== UDP-N-acetylglucosamine--N-acetylmuramyl-(pentapeptide) pyrophosphoryl-undecaprenol N-acetylglucosamine transferase (murG) in Bacteroides thetaiotaomicron ==

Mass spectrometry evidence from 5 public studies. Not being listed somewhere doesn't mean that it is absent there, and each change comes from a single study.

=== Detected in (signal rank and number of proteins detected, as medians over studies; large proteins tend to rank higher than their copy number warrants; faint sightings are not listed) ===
• cultured cells: rank 760 of 1900 (4 studies, 320 to 1200)
• cultured cells (Bacteroides thetaiotaomicron with Agathobacter rectalis): rank 1100 of 2000 (1 study)

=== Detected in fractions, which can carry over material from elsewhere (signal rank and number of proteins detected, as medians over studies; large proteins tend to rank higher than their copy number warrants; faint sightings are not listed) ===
• cultured cells, membranes: rank 490 of 3200 (1 study)